Meropenem-reactive enzymes in replicating Mycobacterium abscessus ATCC 19977 lysates

Lysates of actively growing Mycobacterium abscessus reference strain ATCC 19977 were labeled with a biotin-tagged meropenem probe, which covalently captures enzymes whose active site attacks the beta-lactam ring. Labeled proteins were pulled down on streptavidin and compared with matched lysates processed without probe. Carbapenems such as meropenem inhibit both penicillin-binding proteins (D,D-transpeptidases and carboxypeptidases) and L,D-transpeptidases, the enzymes that cross-link mycobacterial peptidoglycan.

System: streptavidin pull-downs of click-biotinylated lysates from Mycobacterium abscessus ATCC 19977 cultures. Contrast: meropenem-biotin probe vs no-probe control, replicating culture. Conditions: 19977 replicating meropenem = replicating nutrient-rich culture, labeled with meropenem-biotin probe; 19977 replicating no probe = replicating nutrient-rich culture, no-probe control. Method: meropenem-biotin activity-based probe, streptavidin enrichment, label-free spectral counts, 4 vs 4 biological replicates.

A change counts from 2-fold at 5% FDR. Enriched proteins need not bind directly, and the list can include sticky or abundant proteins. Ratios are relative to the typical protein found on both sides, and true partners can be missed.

Of 2312 proteins tested, 17 were enriched.

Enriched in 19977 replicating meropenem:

| Symbol | Protein | Fold | Replicates agreeing | q |
| --- | --- | --- | --- | --- |
| MAB_3165c | L,D-transpeptidase | 52x | 4/4 | 2e-05 |
| MAB_3183c | Probable dienelactone hydrolase | 13x | 4/4 | 0.008 |
| MAB_2833 | Probable beta-lactamase | 6.5x | 4/4 | 0.008 |

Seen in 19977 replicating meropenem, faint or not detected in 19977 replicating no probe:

| Gene | Protein name | Replicates detected |
| --- | --- | --- |
| MAB_4901c | peptidoglycan glycosyltransferase | 4/4 |
| MAB_4537c | LppS family protein | 4/4 |
| MAB_0035c | Probable penicillin-binding protein PbpA | 4/4 |
| MAB_0408c | peptidoglycan glycosyltransferase | 4/4 |
| MAB_1530 | Probable conserved lipoprotein LppS | 4/4 |
| MAB_0519 | Peptidase S13 (D-alanyl-D-alanine carboxypeptidase) | 4/4 |
| MAB_3234 | Probable D-alanyl-D-alanine carboxypeptidase DacB | 4/4 |
| MAB_2875 | Beta-lactamase (Penicillinase) | 4/4 |
| MAB_2000 | Probable penicillin-binding membrane protein PbpB | 4/4 |
| MAB_4775c | L,D-transpeptidase | 4/4 |
| MAB_0552c | Probable conserved lipoprotein LpqF | 4/4 |
| MAB_3681 | Probable penicillin-binding protein DacB1 | 4/4 |
| MAB_4800 | Beta-lactamase | 4/4 |
| MAB_4299c | L,D-transpeptidase catalytic domain-containing protein | 4/4 |

The enriched proteins are dominated by peptidoglycan-building and -remodeling enzymes: L,D-transpeptidases, the penicillin-binding proteins PbpA and PbpB, peptidoglycan glycosyltransferases, D-alanyl-D-alanine carboxypeptidases such as DacB and DacB1, and beta-lactamases. Because this is a probe pull-down, the list reflects probe reactivity and enrichment, not cellular abundance. Proteins with a fold value rather than 'only in test' were also recovered at lower levels without probe, so part of their signal is background bead binding. The six probe-labeled runs come from four cultures, so some are repeat measurements of the same culture.